Compounds identified in a raw green grape (Vitis vinifera) ethanol extract by LC-MS/MS

Raw green (white) grapes were extracted with ethanol and analysed by reversed-phase LC-MS/MS in positive ion mode. Metabolites were named by matching fragmentation spectra to reference libraries, which identifies only a fraction of the compounds present.

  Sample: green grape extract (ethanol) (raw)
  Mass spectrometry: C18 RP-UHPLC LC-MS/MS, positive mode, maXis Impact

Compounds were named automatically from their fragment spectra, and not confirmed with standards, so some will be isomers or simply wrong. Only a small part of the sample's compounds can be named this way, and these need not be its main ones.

  Arginine
  epsilon-Viniferin
  Phenylalanine
  Tryptophan
  Tyrosine

epsilon-Viniferin is a resveratrol dimer. Stilbenes of this kind are typical of grapevine, which makes them as a defence against fungi. The other matches are amino acids.